Title: Amygdala metabolites in antibiotic-treated versus conventional male mice at ZT11

Adult male mice received a broad-spectrum antibiotic cocktail (ampicillin, gentamicin, vancomycin and imipenem) in their drinking water for 14 days to deplete the gut microbiota. Controls had untreated water. The amygdala was collected at Zeitgeber time 11, near the end of the light (rest) phase, and profiled by untargeted negative-mode LC-MS.

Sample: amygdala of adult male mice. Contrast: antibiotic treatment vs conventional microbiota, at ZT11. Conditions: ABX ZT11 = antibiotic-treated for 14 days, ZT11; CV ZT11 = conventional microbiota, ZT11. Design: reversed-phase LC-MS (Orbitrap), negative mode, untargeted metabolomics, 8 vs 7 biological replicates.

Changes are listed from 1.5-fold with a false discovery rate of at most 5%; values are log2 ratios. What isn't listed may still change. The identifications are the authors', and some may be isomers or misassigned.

Of 105 compounds compared, 2 were higher and 1 lower in “ABX ZT11” than in “CV ZT11”.

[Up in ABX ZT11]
compound	log2 ratio	replicates agreeing
CAR 3:0	+1.1	8/8
Adenine	+0.8	8/8

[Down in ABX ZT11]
molecule	log2 ratio	replicates agreeing
N-Acetylornithine	-0.7	8/8

A few metabolites differ. Propionylcarnitine, a carnitine ester of the short-chain fatty acid propionate, and adenine are higher after antibiotics, and N-acetylornithine is lower.